# ITGB8, Integrin beta-8 in Homo sapiens

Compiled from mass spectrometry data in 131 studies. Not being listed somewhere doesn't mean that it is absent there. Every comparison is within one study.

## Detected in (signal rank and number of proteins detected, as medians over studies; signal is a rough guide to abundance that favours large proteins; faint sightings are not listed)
iPSC-derived astrocytes (Homo sapiens with JC polyomavirus) — rank 770 of 7600 (1 study)
iPSC-derived retinal pigment epithelium — rank 1000 of 7600 (1 study)
retinal pigment epithelium — rank 1000 of 7100 (1 study)
low-grade serous ovarian carcinoma cell lines — rank 1200 of 5500 (1 study)
astrocytes (Homo sapiens with Severe acute respiratory syndrome coronavirus 2) — rank 1300 of 5600 (1 study)
astrocytes (Homo sapiens with Human immunodeficiency virus 1 with Severe acute respiratory syndrome coronavirus 2) — rank 1300 of 5600 (1 study)
glioma stem cells — rank 1700 of 8500 (2 studies, 370 to 3100)
temporal cortex — rank 1400 of 4800 (2 studies, 1000 to 1700)
LGG275 astrocytoma cells — rank 1500 of 5300 (1 study)
MelJuSo cells — rank 1800 of 6700 (1 study)
ARPE-19 cells — rank 2000 of 8300 (1 study)
diffuse intrinsic pontine glioma cells — rank 1500 of 4100 (1 study)
iPSC-derived astrocytes — rank 1900 of 6800 (3 studies, 740 to 2100)
astrocytes — rank 1700 of 5600 (1 study)
iPSC-derived neural cells — rank 2100 of 8300 (1 study)
iPSC-derived neuronal cells — rank 2300 of 7600 (1 study)
high-grade glioma — rank 1800 of 4600 (1 study)
white matter — rank 2000 of 5200 (2 studies, 1800 to 2200)
differentiated neural progenitor cells — rank 2100 of 5900 (1 study)
EBC-1 cells — rank 2300 of 7100 (1 study)
bronchial epithelial cells (Homo sapiens with Severe acute respiratory syndrome coronavirus 2) — rank 2200 of 5400 (1 study)
ovarian clear cell carcinoma cells — rank 2400 of 6100 (1 study)
frontal cortex — rank 2300 of 5500 (2 studies, 1600 to 2900)
cerebral cortex — rank 2300 of 5600 (3 studies, 2200 to 3200)
SU.86.86 cells — rank 2800 of 7900 (1 study)
LN-229 cells — rank 1700 of 2900 (1 study)
brain — rank 2300 of 5100 (3 studies, 1900 to 2600)
hippocampus — rank 2100 of 4100 (2 studies, 1900 to 2200)
olfactory bulb — rank 1900 of 3300 (1 study)
cerebral organoids — rank 2900 of 7200 (4 studies, 1200 to 4500)
ventricular zone — rank 1800 of 2600 (1 study)
brainstem — rank 2200 of 4000 (1 study)
bronchial epithelial cells (Homo sapiens with Severe acute respiratory syndrome-related coronavirus) — rank 2700 of 5400 (1 study)
AsPC-1 cells — rank 3000 of 6700 (1 study)
patient-derived glioblastoma cells — rank 2300 of 4100 (1 study)
neural progenitor cells — rank 2600 of 4900 (2 studies, 1300 to 3800)
MD55A3 cells — rank 3300 of 7700 (1 study)
prefrontal cortex — rank 3500 of 8500 (1 study)
midbrain organoids — rank 3000 of 6300 (1 study)
SK-MEL-28 cells — rank 4000 of 11000 (1 study)
parietal cortex — rank 2400 of 3700 (1 study)
Calu-3 cells — rank 3400 of 7400 (2 studies, 3300 to 3400)
temporal lobe — rank 2400 of 3800 (1 study)
RPE-1 cells — rank 2700 of 4600 (1 study)
hippocampal graft (Homo sapiens with Mus musculus) — rank 3500 of 7600 (1 study)
Calu-3 cells (Homo sapiens with Severe acute respiratory syndrome coronavirus 2) — rank 3500 of 7400 (3 studies, 3200 to 3500)
U251 cells — rank 3400 of 6600 (2 studies, 1900 to 4800)
substantia nigra — rank 2900 of 5000 (2 studies, 2600 to 3300)
N/TERT-1 keratinocytes — rank 3500 of 6900 (1 study)
dentate gyrus — rank 2900 of 4900 (1 study)
NIH:OVCAR-3 cells — rank 3000 of 4900 (1 study)
glioblastoma cells — rank 3500 of 6800 (2 studies, 2600 to 4500)
OVCAR-3 cells — rank 4100 of 8700 (2 studies, 2900 to 5300)
bronchial epithelial cells — rank 3300 of 5500 (1 study)
HaCaT cells — rank 3400 of 5800 (1 study)
proximal tubular epithelial cells — rank 3600 of 6400 (1 study)
organotypic epidermis — rank 3800 of 6700 (1 study)
PC-3 cells — rank 4400 of 9000 (1 study)
HaCaT cells (Homo sapiens with Human alphaherpesvirus 1) — rank 3600 of 5800 (1 study)
cortical organoids — rank 3300 of 4900 (3 studies, 2900 to 3700)
perirhinal cortex — rank 3400 of 4900 (1 study)
MCF10A cells — rank 4000 of 6800 (2 studies, 3900 to 4100)
A375R cells — rank 3700 of 5600 (1 study)
MDA-MB-468 cells — rank 4600 of 8800 (2 studies, 4100 to 5200)
CaOV3 cells — rank 3500 of 5000 (1 study)
KYSE-270 cells — rank 4700 of 8300 (1 study)
patient-derived tumoroids — rank 4400 of 6600 (1 study)
Caco-2 cells — rank 4800 of 7400 (1 study)
A375 cells — rank 5500 of 9000 (1 study)
renal proximal tubular epithelial cells (Homo sapiens with BK polyomavirus) — rank 5000 of 7500 (1 study)
Caco-2 cells (Homo sapiens with Severe acute respiratory syndrome coronavirus 2) — rank 5000 of 7400 (1 study)
renal proximal tubular epithelial cells — rank 5000 of 7500 (1 study)
iPSC-derived dopaminergic neurons — rank 5400 of 8800 (1 study)
HCT116 cells — rank 6600 of 11000 (1 study)

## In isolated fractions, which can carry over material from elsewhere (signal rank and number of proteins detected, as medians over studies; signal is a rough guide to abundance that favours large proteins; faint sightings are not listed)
retinal pigment epithelium, mitochondria-enriched fraction — rank 110 of 4100 (1 study)
HaCaT cells, cell surface — rank 64 of 1100 (1 study)
kidney organoids, cell surface — rank 65 of 350 (1 study)
iPSC-derived astrocytes, extracellular vesicles — rank 270 of 3600 (1 study)
iPSC-derived astrocytes, extracellular vesicles (Homo sapiens with JC polyomavirus) — rank 280 of 3600 (1 study)
N/TERT keratinocytes, cell surface — rank 330 of 2800 (1 study)
angular gyrus, sarkosyl-insoluble fraction — rank 740 of 7500 (1 study)
PANC-1 cells, cell surface — rank 400 of 1400 (1 study)
retina, RIPA buffer extract — rank 750 of 4600 (1 study)
pancreatic cancer cell lines, cell surface — rank 860 of 3600 (1 study)
glioblastoma cells, mitochondria-associated membranes — rank 1600 of 7500 (1 study)
cerebral cortex, synaptoneurosomes — rank 1600 of 5400 (1 study)

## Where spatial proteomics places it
plasma membrane — U2OS cells

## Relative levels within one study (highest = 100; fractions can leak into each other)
kidney cancer cell lines 100, central nervous system cancer cell lines 96, endometrium cancer cell lines 96, ovary cancer cell lines 66, down to haematopoietic and lymphoid cancer cell lines 9
HCC1569 cells 100, HCC70 cells 40, HCC1954 cells 35, HCC1937 cells 29, down to LCC2 cells 13
SUM149PT cells 100, HCC1143 cells 63, CAL-51 cells 50, BT-20 cells 47, down to T47D cells 25
HCC2157 cells 100, MDA-MB-468 cells 92, HCC1599 cells 74, HCC1937 cells 58, down to MDA-MB-453 cells 37
SU.86.86 cells 100, KYSE-270 cells 28, TT cells 2
AsPC-1 cells 100, HPAC cells 8, SW1990 cells 6, PANC-1 cells 4

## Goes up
ITM2B knockdown vs control — migrasomes purified from human 786-O renal carcinoma cells — 1.6× (n=3)
CR-1-31-B (10 nM, 36 h) vs DMSO — human A375 melanoma cells — 2.9× (n=4)
gefitinib (48 h) vs untreated, both with control siRNA — human A431 epidermoid carcinoma cells — 1.3× (n=3)
SARS-CoV-2 infection vs mock — primary human brain astrocytes cultured from healthy cortical tissue — 1.4× (n=3)
SARS-CoV infection vs mock, both vehicle-treated — primary normal human bronchial epithelial cells (NHBE) grown in culture — 1.5× (n=6)
SARS-CoV-2 infection vs mock, both vehicle-treated — primary normal human bronchial epithelial cells (NHBE) grown in culture — 2.5× (n=6)
day 25 vs day 0 of differentiation — human cerebral organoids derived from stem cells — 2.3× (n=4)
day 43 vs day 0 of differentiation — human cerebral organoids derived from stem cells — 2.4× (n=4)
day 70 vs day 0 of differentiation — human cerebral organoids derived from stem cells — 2.9× (n=4)
day 120 vs day 0 of differentiation — human cerebral organoids derived from stem cells — 2.9× (n=4)
cortical organoids (IDMA medium) vs undifferentiated iPSCs — 10-week cortical organoids differentiated from human induced pluripotent stem cells vs human induced pluripotent stem cells (UCLiOO017-A-1 line) — quantified only in IDMA organoid (n=3)
cortical organoids (BrainPhys medium) vs undifferentiated iPSCs — 10-week cortical organoids differentiated from human induced pluripotent stem cells vs human induced pluripotent stem cells (UCLiOO017-A-1 line) — quantified only in BrainPhys organoid (n=3)
Torin plus ATR inhibitor vs Torin alone — cultured human cells (FamB set) — 1.6× (n=4)
30 days of differentiation vs undifferentiated stem cells — human neocortex-derived neuroepithelial stem cell cultures — 4.7× (n=3)
60 days of differentiation vs undifferentiated stem cells — human neocortex-derived neuroepithelial stem cell cultures — 3.7× (n=3)
90 days of differentiation vs undifferentiated stem cells — human neocortex-derived neuroepithelial stem cell cultures — 3.1× (n=3)
YRDC knockdown vs control knockdown, both in high threonine medium — human GSC456 glioblastoma stem cells — 1.5× (n=4)
gefitinib-resistant HCC827/GR vs parental HCC827 — human HCC827 lung adenocarcinoma cells — quantified only in GR resistant (n=3)
10 mM FAC vs untreated — human Huh7 hepatoma cells — 2× (n=4)
1 mM FAC with copper vs untreated — human Huh7 hepatoma cells — 2.1× (n=4)
10 mM FAC with copper vs untreated — human Huh7 hepatoma cells — 2.3× (n=4)
induced hepatocytes vs iPSCs, both control — induced hepatocytes differentiated from human iPSCs in culture vs human induced pluripotent stem cells — quantified only in iHep control (n=5)
Ngn2-induced neurons (18 days) vs hiPSCs — human hiPSC-derived Ngn2-induced neurons vs human hiPSCs — 2.4× (n=2)
day 17 of differentiation vs day 0 — human induced pluripotent stem cells differentiated into keratinocytes in culture — quantified only in Day 17 (n=5)
LPS (6 h) vs unstimulated — human iPSC-derived macrophages (KOLF2 line) differentiated in culture — 2.1× (n=3)
LPS (24 h) vs unstimulated — human iPSC-derived macrophages (KOLF2 line) differentiated in culture — 2.2× (n=3)
pitavastatin (24 h) vs DMSO, in BRAF-inhibitor resistant cells — human K029A melanoma cells — 1.6× (n=3)
chronic BRAF-inhibitor resistant vs parental, both DMSO-treated — human K029A melanoma cells — 18× (n=3)
pitavastatin (24 h) vs DMSO, in LacZ-expressing cells — chronically BRAF-inhibitor adapted human K029A melanoma cells — 1.5× (n=3)
squamous cell carcinoma vs adenocarcinoma — early-stage non-small cell lung cancer tumours — 2× (n=32)
M1 polarization (LPS + IFN-gamma) vs M2 polarization (IL-4 + IL-13) — in vitro polarized macrophages derived from blood monocytes of healthy donors — quantified only in M1 macrophages (n=3)
re-adherent cells vs spheroids — human epithelial ovarian cancer cells — 1.3× (n=3)
RMC-7977 (168 h) vs DMSO — human PANC-1 pancreatic cancer cells — 3.3× (n=3)
500 nM brequinar (7 days) vs DMSO — human PaTu-8902 pancreatic cancer cells — 3.2× (n=3)
5 uM brequinar (7 days) vs DMSO — human PaTu-8902 pancreatic cancer cells — 1.9× (n=3)
day 3 vs day 0 of neuronal induction, 2D culture — human ReNcell neural stem cells differentiated into neurons — 2.7× (n=2)
day 8 vs day 0 of neuronal induction, 2D culture — human ReNcell neural stem cells differentiated into neurons — 2.2× (n=2)
day 18 vs day 0 of neuronal induction, 2D culture — human ReNcell neural stem cells differentiated into neurons — 2.1× (n=2)
day 3 vs day 0 of neuronal induction, 3D culture — human ReNcell neural stem cells differentiated into neurons — 2.4× (n=2); this study has 2 more such comparisons
acidic pH 6.4 vs pH 7.4, both in hypoxia — human SW1222 colorectal cancer cells — 1.9× (n=3)
Nutlin-3a (24 h) vs DMSO, in parental cells — human U2OS osteosarcoma cells — 1.6× (n=10)

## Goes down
22Rv1 prostate cancer cells vs benign RWPE-1 cells, both in MEM — human 22Rv1 prostate cancer cells vs human RWPE-1 benign prostate epithelial cells — quantified only in RWPE-1 MEM (n=3)
BRAF inhibitor-resistant vs sensitive A375 cells — human A375 melanoma cells — quantified only in Sensitive (n=3)
CR-1-31-B (10 nM, 36 h) vs DMSO — BRAF-inhibitor-resistant human A375R melanoma cells selected with PLX4032 — 1.8× (n=4)
DZNep vs vehicle, SARS-CoV-2 infected — primary normal human bronchial epithelial cells (NHBE) grown in culture — 1.5× (n=6)
Torin plus CK2 inhibitor vs Torin alone — cultured human cells (FamB set) — 2× (n=4)
LIN28B siRNA vs non-targeting control siRNA — human Daoy medulloblastoma cells — 2.1× (n=3)
5 µM FRB56 vs untreated — patient-derived GNS166 glioma stem cells cultured as adherent neural stem cell cultures — 1.6× (n=4)
auxin-induced UPF1 depletion (15 h) vs DMSO — human HCT116 cells with auxin-inducible degron-tagged UPF1 — 1.8× (n=5)
narciclasine (24 h) vs DMSO — human HMC3 microglial cells — 2.8× (n=3)
iPSC 201B7 vs parental dermal fibroblasts — human induced pluripotent stem cells 201B7 vs human dermal fibroblasts HDF1388 in culture — quantified only in Fibroblasts (n=3)
pitavastatin plus GGPP vs pitavastatin alone, in BRAF-inhibitor resistant cells — human K029A melanoma cells — 2× (n=3)
TGF-β for 48 h (samples labelled tgfb_1ug) vs untreated — primary human kidney proximal tubular epithelial cells (hTECs) expanded in culture — 1.6× (n=3)
TGF-β for 48 h (samples labelled tgfb_2ug) vs untreated — primary human kidney proximal tubular epithelial cells (hTECs) expanded in culture — 1.6× (n=3)
hepatocellular carcinoma vs intrahepatic cholangiocarcinoma on normal liver — fresh-frozen tumour tissue from patients with liver or bile duct cancers — 11× (n=6)
LNCaP prostate cancer cells vs benign RWPE-1 cells, both in MEM — human LNCaP prostate cancer cells vs human RWPE-1 benign prostate epithelial cells — quantified only in RWPE-1 MEM (n=3)
extracellular ORF8 (12 h) vs mock — human monocyte-derived M1 macrophages (M-CSF differentiated, then LPS and IFN-γ for 2 days) — 1.5× (n=3)
extracellular ORF8 (48 h) vs mock — human monocyte-derived M1 macrophages (M-CSF differentiated, then LPS and IFN-γ for 2 days) — 2.3× (n=3)
PC3 prostate cancer cells vs benign RWPE-1 cells, both in MEM — human PC3 prostate cancer cells vs human RWPE-1 benign prostate epithelial cells — 1.8× (n=3)
compound T (48 h) vs DMSO — human PC3 cells — 2.1× (n=3)
12 h after enzymatic dissociation vs undissociated monolayer — human induced pluripotent stem cell-derived retinal pigment epithelium monolayers — 1.9× (n=3)
48 h after enzymatic dissociation vs undissociated monolayer — human induced pluripotent stem cell-derived retinal pigment epithelium monolayers — 2.6× (n=3)
temozolomide for 3 days vs untreated — human U251 glioblastoma cells under continuous temozolomide treatment — 1.6× (n=5)
temozolomide for 6 days vs untreated — human U251 glioblastoma cells under continuous temozolomide treatment — 2.3× (n=5)
temozolomide for 10 days vs untreated — human U251 glioblastoma cells under continuous temozolomide treatment — 2× (n=5)
temozolomide for 21 days vs untreated — human U251 glioblastoma cells under continuous temozolomide treatment — 1.5× (n=5)
EL133 vs DMSO — human U2OS cells — 1.7× (n=4)
Bardoxolone vs DMSO — human U2OS cells — 1.6× (n=4)

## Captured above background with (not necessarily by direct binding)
biotinylated glycoproteins vs non-biotinylated background, TECPR2 mutant cells — cell surface of human 293T cells — 57× (n=4)
TLR7 probe vs IgG control — streptavidin pull-downs of cell-surface proximity-labelled human MEL562 melanoma cells — 5.9× (n=3)
endocytosed biotinylated capture vs control capture, hypoxia — streptavidin pull-downs from patient-derived glioblastoma culture U3047MG — 6.4× (n=3)

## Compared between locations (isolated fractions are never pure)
density fraction 4 (endo-lysosomal-enriched EVs) vs fraction 1 (plasma membrane-enriched EVs) — extracellular vesicles isolated by density gradient from postmortem brain tissue of individuals with Alzheimer's disease — 2.1× lower (n=8)
density fraction 8 vs fraction 1 — extracellular vesicles isolated by density gradient from postmortem brain tissue of individuals with Alzheimer's disease — 2.8× lower (n=5)
isolated cerebral vessels vs bulk cortical tissue — cortical brain tissue of healthy adult humans — 3.9× lower (n=4)
CD44-negative GLAST-negative oligodendrocyte-like cells vs CD44-positive GLAST-positive astrocyte-like cells — sorted cells of the IDH1-mutant astrocytoma-derived line LGG275 after growth factor withdrawal — 1.7× lower (n=3)

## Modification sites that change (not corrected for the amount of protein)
K758 ubiquitination (GlyGly on lysine) (P26012): serpinc1 overexpression vs control lentivirus — human HepG2 cells stably transduced with lentivirus — 2.2× lower (n=3)
S736 phosphorylation (P26012): 10% serum (10 min) vs untreated — human ML-1 cells — 2.2× lower (n=4)